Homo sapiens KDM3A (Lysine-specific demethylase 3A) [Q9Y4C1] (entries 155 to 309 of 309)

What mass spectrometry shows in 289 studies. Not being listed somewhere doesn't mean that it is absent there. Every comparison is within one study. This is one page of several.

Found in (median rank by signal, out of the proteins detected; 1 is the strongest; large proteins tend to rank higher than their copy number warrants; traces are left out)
mesenchymal stem cells	#4800 of 7500 (1 study)
MCF7 and T47D cells	#4800 of 7400 (1 study)
neural stem cells	#5100 of 8400 (2 studies, 4700 to 5500)
Calu-3 cells (Homo sapiens with Severe acute respiratory syndrome coronavirus 2)	#4800 of 7400 (1 study)
GSC456 glioblastoma stem cells	#4700 of 7000 (1 study)
cultured cancer cells	#5100 of 8300 (1 study)
prostate cancer cells	#5500 of 9600 (1 study)
lung	#5600 of 9800 (2 studies, 4600 to 6600)
colon organoids	#4900 of 7500 (1 study)
SW480 cells	#5100 of 8000 (2 studies, 4700 to 5500)
WM239A cells	#4900 of 7200 (1 study)
SW1990 cells	#4800 of 7000 (1 study)
LS1034 cells	#5100 of 7900 (1 study)
SK-N-BE(2) cells	#5000 of 7600 (1 study)
293T cells (Homo sapiens with Severe acute respiratory syndrome coronavirus 2)	#5200 of 7600 (1 study)
foreskin fibroblasts	#5000 of 7200 (1 study)
293T cells	#5200 of 7600 (1 study)
PC-3 cells	#5700 of 9000 (1 study)
A431 cells	#5400 of 8000 (2 studies)
mammary xenograft tumor (Homo sapiens with Mus musculus)	#5500 of 8100 (1 study)
HEK293 Flp-In cells	#5700 of 8400 (1 study)
colorectal tumor	#6600 of 10000 (1 study)

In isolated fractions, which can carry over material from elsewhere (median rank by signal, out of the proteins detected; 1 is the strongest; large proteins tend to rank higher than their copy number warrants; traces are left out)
naive pluripotent stem cells, chromatin	#430 of 5600 (1 study)
MDA-MB-231 cells, mitochondria	#430 of 2100 (1 study)
T47D cells, mitochondria	#540 of 2100 (1 study)

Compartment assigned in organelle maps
nucleus	U2OS cells, NCI-H1568 cells, NCI-H1975 cells, NCI-H2009 cells, NCI-H727 cells, Flp-In 293 cells, HEK293 cells
nucleosol	HCC827 cells, MCF7 cells, NCI-H322 cells

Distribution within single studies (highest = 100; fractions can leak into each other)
biliary tract cancer cell lines 100, haematopoietic and lymphoid cancer cell lines 90, liver cancer cell lines 64, ovary cancer cell lines 61, down to autonomic ganglia cancer cell lines 43
HCC1569 cells 100, LCC2 cells 79, MCF7 cells 51, HCC1954 cells 48, down to HCC1187 cells 36
HCC2157 cells 100, MDA-MB-453 cells 80, MDA-MB-468 cells 71, BT-549 cells 71, down to MDA-MB-231 cells 56
embryoid bodies 100, induced pluripotent stem cells 65, foreskin fibroblasts 27
embryoid bodies 100, embryonic stem cells 59, foreskin fibroblasts 54
COR-L24 cells 100, KYSE-270 cells 92, TT cells 3, SU.86.86 cells 3
Jurkat cells 100, HEK293T cells 72, CAL-33 cells 47, SK-N-AS cells 39
HEK293T cells 100, HCT116 cells 87, U2OS cells 52, RPE1 cells 51
MIA PaCa-2 cells 100, SW1990 cells 29, HPAC cells 27, PANC-1 cells 25, down to Panc 10.05 cells 18

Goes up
human A375 melanoma cells; riboflavin-deficient vs 1 µM riboflavin medium, 144 h: 1.7× (n=5)
primary B cells isolated from human peripheral blood and cultured; EBV infection (4 days) vs uninfected: 1.6× (n=3)
primary B cells isolated from human peripheral blood and cultured; EBV infection (7 days) vs uninfected: 1.9× (n=3)
primary B cells isolated from human peripheral blood and cultured; EBV infection (14 days) vs uninfected: 2.1× (n=3)
human C3A hepatocellular carcinoma cells; 3D culture vs 2D culture: 5.3× (n=3)
cultured human cells; covalent PIN1 inhibitor CL41 vs DMSO: 1.5× (n=2)
cultured human cells; covalent PIN1 inhibitor CL71 vs DMSO: 1.5× (n=2)
embryoid bodies differentiated from human hi12 iPSCs vs human hi12 induced pluripotent stem cells; embryoid bodies vs iPSCs: 1.5× (n=3)
embryoid bodies differentiated from human H9 embryonic stem cells vs human H9 embryonic stem cells; embryoid body differentiation vs undifferentiated stem cells: 1.7× (n=3)
human HCT116 cells; indisulam (24 h) vs DMSO: 2× (n=6)
crude chromatin fraction of human HEK293 cells; heat shock vs control: 2× (n=3)
human HEK293T cells; MLN4924 (2 µM, 24 h) vs DMSO: 1.9× (n=3)
human HEK293T cells; HBO1 overexpression vs empty vector: quantified only in HBO1 overexpression (n=3)
human HEK293T cells; chronic heat stress 39 °C for 1 day vs 37 °C, wild type: 1.6× (n=3)
human HEK293T cells; chronic heat stress 39 °C for 1 day vs 37 °C, Hsp90α knockout: 2× (n=3)
human HEK293T cells; chronic heat stress 39 °C for 1 day vs 37 °C, Hsp90β knockout: 1.5× (n=3)
human HEK293T cells; MLN4924 vs DMSO in complete medium: 1.5× (n=4)
human HepG2 cells; DFX (iron chelator) treatment vs untreated: 1.5× (n=3)
human HFFF-TERT fibroblasts; MG132 (from 2 h after infection) vs no MG132, in vaccinia virus infection at 12 h: 1.9× (n=3)
human HFFF-TERT telomerase-immortalised foreskin fibroblasts; MVA infection with cytosine arabinoside (18 h) vs mock-infected: 1.6× (n=2)
human HT-1080 fibrosarcoma cells; RSL3 vs vehicle (DMSO): 1.3× (n=3)
human induced pluripotent stem cells 201B7 vs human dermal fibroblasts HDF1388 in culture; iPSC 201B7 vs parental dermal fibroblasts: 3× (n=3)
human JeKo-1 mantle cell lymphoma cells with CRISPR activation; CTL019 CAR-T cells (3 days) vs no CAR-T cells, non-targeting control: 3.4× (n=3)
iPSC-derived kidney organoids at day 20 of differentiation; hypoxia (1% O2, 48 h) vs normoxia at day 20: 2× (n=4)
early-stage non-small cell lung cancer tumours; squamous cell carcinoma vs adenocarcinoma: 1.4× (n=32)
early-stage non-small cell lung cancer tumours; large cell neuroendocrine carcinoma vs adenocarcinoma: 1.7× (n=10)
human MiaPaCa-2 pancreatic cancer cells; FT709 (10 µM, 24 h) vs DMSO: 1.6× (n=6)
human MiaPaCa-2 pancreatic cancer cells; WEHI-092 (10 µM, 24 h) vs DMSO: 1.6× (n=5)
human PaTu-8902 pancreatic cancer cells; 5 uM brequinar (24 h) vs DMSO: 1.6× (n=3)
human PSN1 pancreatic cancer cells; JNJ-64619178 plus indisulam (96 h) vs DMSO: 1.9× (n=8)
human SK-N-BE2 neuroblastoma cells; VZV infection (48 h) vs uninfected: 1.7× (n=12)
human SW1222 colorectal cancer cells; hypoxia vs normoxia, both at pH 7.4: 3.1× (n=3)
human SW1222 colorectal cancer cells; hypoxia vs normoxia, both at pH 6.4: 5.4× (n=3)
human SW1222 colorectal cancer cells; acidic pH 6.4 vs pH 7.4, both in hypoxia: 1.5× (n=3)
human SW620 colorectal adenocarcinoma cells; Pladienolide B (1.5 nM, 48 h) vs untreated: 1.4× (n=3)
PMA-differentiated human THP-1 macrophages stimulated with LPS and IFNγ for 3 h; 2-bromopalmitate vs DMSO vehicle: 14× (n=3)

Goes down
human A673 Ewing sarcoma cells; 3D culture vs 2D adherent culture, control shGFP cells: 1.4× (n=3)
cultured human cancer cells; IMT1 (48 h) vs untreated: 1.7× (n=5)
cultured human cancer cells; IMT1 (96 h) vs untreated: 2× (n=5)
10-week cortical organoids differentiated from human induced pluripotent stem cells vs human induced pluripotent stem cells (UCLiOO017-A-1 line); cortical organoids (IDMA medium) vs undifferentiated iPSCs: 1.7× (n=3)
FACS-sorted erythroid cells from in vitro differentiation of human CD34+ hematopoietic stem and progenitor cells; orthochromatic stage vs polychromatophilic stage: 1.7× (n=4)
human HEK293 cells; BI03058451 (1 µM, 24 h) vs DMSO: 1.7× (n=3)
human HEK293 cells; cycloheximide (100 µg/ml, 24 h) vs DMSO: 1.8× (n=3)
human HEK293 cells; CC-885 (1 µM, 24 h) vs DMSO: 1.6× (n=3)
human HMC3 microglial cells; narciclasine (24 h) vs DMSO: 3.3× (n=3)
human HMC3 microglial cells; Torin2 (24 h) vs DMSO: 1.6× (n=3)
human HT-1080 cells; PSTK knockout vs wild type, both treated with BSO: 1.7× (n=5)
H9 human embryonic stem cells differentiating into induced neurons by NGN2 induction; day 2 vs day 0 of neuronal differentiation: 1.6× (n=2)
H9 human embryonic stem cells differentiating into induced neurons by NGN2 induction; day 4 vs day 0 of neuronal differentiation: 1.5× (n=2)
H9 human embryonic stem cells differentiating into induced neurons by NGN2 induction; day 6 vs day 0 of neuronal differentiation: 1.6× (n=2)
H9 human embryonic stem cells differentiating into induced neurons by NGN2 induction; day 8 vs day 0 of neuronal differentiation: 1.7× (n=2); this study has 2 more such comparisons
human iPSC-derived cells carrying doxycycline-inducible NGN2, cultured feeder-free; day 7 of neuronal induction vs undifferentiated iPSCs: 2.1× (n=3)
human iPSC-derived cells carrying doxycycline-inducible NGN2, cultured feeder-free; day 14 of neuronal induction vs undifferentiated iPSCs: 1.7× (n=3)
human iPSC-derived cardiomyocytes; day 60 vs day 5 of maturation, cTnC D65A mutant: quantified only in D65A day 5 (n=3)
human induced pluripotent stem cells differentiated into keratinocytes in culture; day 17 of differentiation vs day 0: 1.6× (n=5)
human KOLF2.1J iPSCs differentiated into neurons in culture; day 10 of neuronal differentiation vs undifferentiated iPSCs: 2.5× (n=5)
human KOLF2.1J iPSCs differentiated into neurons in culture; day 14 of neuronal differentiation vs undifferentiated iPSCs: 3.9× (n=5)
human KOLF2.1J iPSCs differentiated into neurons in culture; day 21 of neuronal differentiation vs undifferentiated iPSCs: 3.1× (n=5)
human KOLF2.1J iPSCs differentiated into neurons in culture; day 28 of neuronal differentiation vs undifferentiated iPSCs: 2.4× (n=5)
human NGN3-inducible iPSC-derived neurons (NGN3m line) differentiated in culture; day 5 vs day 0 of doxycycline-induced NGN3 differentiation: quantified only in Day 0 (n=3)
human NGN3-inducible iPSC-derived neurons (NGN3m line) differentiated in culture; day 5 vs day 3 of doxycycline-induced NGN3 differentiation: quantified only in Day 3 (n=3)
human Ff-I01 iPSCs differentiated into hepatocyte-like cells in 2D culture; day 7 of differentiation vs day 0 iPSCs: 1.3× (n=3)
human Ff-I01 iPSCs differentiated into hepatocyte-like cells in 2D culture; day 9 of differentiation vs day 0 iPSCs: 1.7× (n=3)
human Ff-I01 iPSCs differentiated into hepatocyte-like cells in 2D culture; day 11 of differentiation vs day 0 iPSCs: 2.1× (n=3)
human Ff-I01 iPSCs differentiated into hepatocyte-like cells in 2D culture; day 13 of differentiation vs day 0 iPSCs: 2.7× (n=3); this study has 2 more such comparisons
human K029A melanoma cells; chronic BRAF-inhibitor resistant vs parental, both DMSO-treated: 1.5× (n=3)
NP-40-soluble proteins of human K562 cells; heat shock (1 h recovery) vs mock shock: 1.4× (n=3)
human MCF7 breast cancer cells; long-term estrogen-deprived (LTED) cells in their own estrogen-free medium vs parental cells in normal medium: 1.5× (n=3)
human MD55A3 melanoma cells; IFNγ (250 U/ml, 48 h) vs untreated: 5.3× (n=2)
human MDA-MB-231 breast cancer cells; palbociclib (7 days) vs DMSO, in serum-containing medium: 1.3× (n=2)
human MDA-MB-231 breast cancer cells; palbociclib (7 days) vs DMSO, serum-free medium for the last 24 h: 1.5× (n=3)
Mel-167 circulating melanoma tumor cell line with doxycycline-inducible CTTN shRNA; doxycycline-induced CTTN knockdown vs uninduced: 1.9× (n=3)
human MM.1S multiple myeloma cells; E14 (1 µM, 18 h) vs DMSO: 2.1× (n=4)
human OCI-Ly18 diffuse large B cell lymphoma cells; DOT1L inhibitor plus EZH2 inhibitor vs DMSO: 1.5× (n=4)
human OMM2.5 uveal melanoma cells expressing Cas9 with a doxycycline-inducible CDS2 sgRNA; doxycycline-induced CDS2 knockout vs DMSO vehicle: 1.8× (n=3)
human PANC-1 pancreatic cancer cells; RMC-7977 (168 h) vs DMSO: 1.6× (n=3)
human ReNcell neural stem cells differentiated into neurons; day 8 vs day 0 of neuronal induction, 2D culture: 1.3× (n=2)
human induced pluripotent stem cell-derived retinal pigment epithelium monolayers; 12 h after enzymatic dissociation vs undissociated monolayer: 1.4× (n=3)
human SW620 colorectal adenocarcinoma cells vs human SW480 colorectal adenocarcinoma cells; SW620 vs SW480 cells: 1.4× (n=3)
PMA-differentiated human THP-1 macrophages; MVA infection (12 h) vs mock-infected (12 h): 1.4× (n=2)
human U251 glioblastoma cells under continuous temozolomide treatment; temozolomide for 3 days vs untreated: 1.9× (n=5)
human U251 glioblastoma cells under continuous temozolomide treatment; temozolomide for 6 days vs untreated: 1.7× (n=5)

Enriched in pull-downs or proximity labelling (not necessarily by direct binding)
streptavidin pull-downs of biotinylated proteins from human AD-293 cells transiently expressing BirA* fusions, grown with biotin; BirA*-TLK2 pull-down vs BirA* alone: 3.8× (n=9)
BioID streptavidin pull-downs of BirA*-ARGLU1 from human Flp-In T-REx 293 cells vs streptavidin pull-downs of BirA* control from human Flp-In T-REx 293 cells; BirA*-ARGLU1 pull-down vs BirA* alone, both vehicle-treated: 96× (n=2)
biotinylated DNA pull-downs from nuclear extracts of human glioblastoma stem cells; IQGAP3 promoter region 1 DNA pull-down vs control pull-down: quantified only in promoter region 1 (n=2)
biotinylated DNA pull-downs from nuclear extracts of human glioblastoma stem cells; IQGAP3 promoter region 2 DNA pull-down vs control pull-down: quantified only in promoter region 2 (n=2)
streptavidin pull-downs from human HEK293 cells; BirA*Flag-tLT330 pull-down vs BirA*Flag alone: 3.9× (n=3)
streptavidin pull-downs of biotinylated proteins from human HEK293 Flp-In T-REx cells carrying doxycycline-inducible GNL3-BirA-FLAG; GNL3-BirA BioID (doxycycline + biotin) vs biotin only: 27× (n=4)
anti-GFP chromatin pull-downs from human HEK293T cells with doxycycline-induced GFP-tagged protein; ZBTB7A-GFP pull-down vs GFP alone: quantified only in ZBTB7A-GFP (n=2)
streptavidin pull-downs of biotinylated proteins from human HEK293T cells expressing miniTurbo fusions; MAFG miniTurbo pull-down (DMSO) vs NLS-miniTurbo control: 11× (n=2)
streptavidin pull-downs of biotinylated proteins from human HEK293T cells expressing miniTurbo fusions; ZNF746 miniTurbo pull-down (DMSO) vs NLS-miniTurbo control: 2.5× (n=3)
anti-MFN2 immunoprecipitations from human MShef11 embryonic stem cells vs anti-IgG control immunoprecipitations from human MShef11 embryonic stem cells; MFN2 pull-down vs IgG control pull-down, in wild-type cells: 2.5× (n=3)
neutravidin pull-downs of biotinylated proteins from human NB4 cells expressing BirA ligase; C/EBPα p42-BirA vs BirA alone: 4.8× (n=8)
neutravidin pull-downs of biotinylated proteins from human NB4 cells expressing BirA ligase; C/EBPα p30-BirA vs BirA alone: 2.7× (n=4)
streptavidin pull-downs from human U2OS cell lines stably expressing TurboID constructs; TurboID-PML wild type vs TurboID alone: quantified only in PML WT (n=3)

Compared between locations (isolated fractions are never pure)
Homo sapiens; fibroblasts vs iPSCs: 2.4× lower (n=3)
Homo sapiens; foreskin fibroblasts vs HS980 embryonic stem cells: 1.5× lower (n=3)
Homo sapiens; RKO cells vs iPSCs: 1.5× lower (n=3)

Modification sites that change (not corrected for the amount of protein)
K470 acetylation (Q9Y4C1): human HAP1 cells; MS-275 (3 µM, 6 h) vs untreated: 1.4× lower (n=3)
S264 phosphorylation (Q9Y4C1): human A549 cells; HBSS starvation (1 h) vs fed DMEM: 4.3× higher (n=6)
S264 phosphorylation (Q9Y4C1): human BL-2 Burkitt lymphoma cells; 30 min anti-IgM stimulation vs unstimulated, both with DMSO solvent: 3.4× higher (n=2)
S264 phosphorylation (Q9Y4C1): FACS-sorted erythroid cells from in vitro differentiation of human CD34+ hematopoietic stem and progenitor cells; orthochromatic stage vs polychromatophilic stage: 2.3× lower (n=4)
S264 phosphorylation (Q9Y4C1): human OVCAR5 ovarian cancer cells; cisplatin for 24 h vs untreated, V5 control cells: 1.9× higher (n=4)
S264 phosphorylation (Q9Y4C1): human OVCAR5 ovarian cancer cells; cisplatin for 24 h vs untreated, V5-CT45 cells: 2.7× higher (n=4)
S264 phosphorylation (Q9Y4C1): human PANC-1 pancreatic carcinoma cells; vvDD-IL2 vaccinia virus infection vs mock: 1.9× higher (n=4)
S264 phosphorylation (Q9Y4C1): human skin-derived mast cells cultured from skin; SCF (8 min) vs untreated: quantified only in SCF 8 min (n=3)
S264 phosphorylation (Q9Y4C1): human skin-derived mast cells cultured from foreskin tissue; SCF (8 min) vs untreated: quantified only in SCF 8 min (n=3)
S264 phosphorylation (F5H070): human U251 glioblastoma cells; 10 µM ALGERNON (72 h) vs untreated: 1.6× higher (n=4)
S445 phosphorylation (Q9Y4C1): human cardiac myocytes (HCM) in culture; 10% serum (10 min) vs untreated: 1.8× lower (n=4)
S445 phosphorylation (Q9Y4C1): human MIA PaCa-2 pancreatic cancer cells; MRTX1257 (24 h) vs DMSO: 1.4× higher (n=4)
S445 phosphorylation (Q9Y4C1): human pluripotent stem cells differentiating into cerebral organoids; 4 days vs 0 min of differentiation: 2.3× higher (n=4)
S445 phosphorylation (Q9Y4C1): human pluripotent stem cells differentiating into cerebral organoids; 8 days vs 0 min of differentiation: 2.3× higher (n=4)
S447 phosphorylation (Q9Y4C1): human pluripotent stem cells differentiating into cerebral organoids; 4 days vs 0 min of differentiation: 2.4× higher (n=4)
S447 phosphorylation (Q9Y4C1): human pluripotent stem cells differentiating into cerebral organoids; 8 days vs 0 min of differentiation: 2.6× higher (n=4)
S463 phosphorylation (Q9Y4C1): human iPSC-derived alveolar epithelial type 2 cells carrying doxycycline-inducible KRAS G12D; doxycycline-induced KRAS G12D vs vehicle: 1.4× lower (n=4)
S463 phosphorylation (Q9Y4C1): human MIA PaCa-2 pancreatic cancer cells; MRTX1257 (24 h) vs DMSO: 1.7× lower (n=4)
S463 phosphorylation (Q9Y4C1): human pancreatic ductal adenocarcinoma cells; copanlisib plus subasumstat (24 h) vs vehicle control (24 h): 1.8× lower (n=3)
S463 phosphorylation (F5H070): human U251 glioblastoma cells; 10 µM ALGERNON (72 h) vs untreated: 1.6× higher (n=4)
T842 phosphorylation (Q9Y4C1): human SW837 colorectal cancer cells; MRTX1257 (24 h) vs DMSO: 1.8× higher (n=4)